**PTPN22 (Tyrosine-protein phosphatase non-receptor type 22) in Homo sapiens**

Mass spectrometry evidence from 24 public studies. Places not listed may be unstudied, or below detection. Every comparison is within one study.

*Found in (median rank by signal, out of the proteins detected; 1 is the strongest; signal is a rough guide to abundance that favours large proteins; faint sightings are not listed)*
- HepaRG cells [no. 170 of 2400 (1 study)]
- Ramos cells [no. 2900 of 6800 (1 study)]
- blood neutrophils [no. 2800 of 4300 (5 studies, 2100 to 3200)]
- T cells [no. 3400 of 5300 (2 studies, 3200 to 3600)]
- peripheral blood mononuclear cells [no. 3900 of 5900 (1 study)]
- OCI-Ly1 cells [no. 4800 of 7900 (1 study)]
- lymphoma cell lines [no. 5200 of 9100 (1 study)]
- CD8+ CAR-T cells [no. 4400 of 6400 (1 study)]
- JJN-3 cells [no. 5400 of 8400 (1 study)]
- HMy2.C1R cells [no. 5200 of 7700 (1 study)]
- Jurkat cells [no. 5600 of 8400 (2 studies, 5400 to 5800)]

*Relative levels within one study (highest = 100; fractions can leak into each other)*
- TALL-104 cells 100, COG-LL-317 cells 76, MOLT-16 cells 48, MOLT-17 cells 45, down to Kasumi-2 cells 10

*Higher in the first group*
- human HT-1080 cells | PSTK knockout vs wild type | 1.8-fold (n=5)

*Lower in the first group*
- human HT-1080 fibrosarcoma cells | RSL3 vs vehicle (DMSO) | 1.3-fold (n=3)
- IL-2 expanded human MAIT cells isolated from blood and cultured | stimulation (anti-CD3/CD28, IL-12, IL-18, 18 h) vs IL-2 only | 1.5-fold (n=4)

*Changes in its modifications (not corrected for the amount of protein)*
- S550 phosphorylation (Q9Y2R2): human BL-2 Burkitt lymphoma cells | 30 min anti-IgM stimulation vs unstimulated, both with DMSO solvent | 1.6-fold lower (n=2)
- S550 phosphorylation (Q9Y2R2): human skin-derived mast cells cultured from skin | SCF (30 min) vs untreated | 2.1-fold lower (n=3)
- S550 phosphorylation (Q9Y2R2): human skin-derived mast cells cultured from foreskin tissue | SCF (30 min) vs untreated | 2.1-fold lower (n=3)
- Y499 tyrosine phosphorylation (Q9Y2R2): human HBL1 B-cell lymphoma cells | CSK inhibitor (15 min) vs DMSO | 6-fold higher (n=3)
- Y499 tyrosine phosphorylation (Q9Y2R2): human HBL1 B-cell lymphoma cells | CSK inhibitor (120 min) vs DMSO | 3.5-fold higher (n=3)
- Y499 tyrosine phosphorylation (Q9Y2R2): human TMD8 B-cell lymphoma cells expressing analog-sensitive CSK-T266G | 3-IB-PP1 (15 min) vs DMSO | 3.1-fold higher (n=2)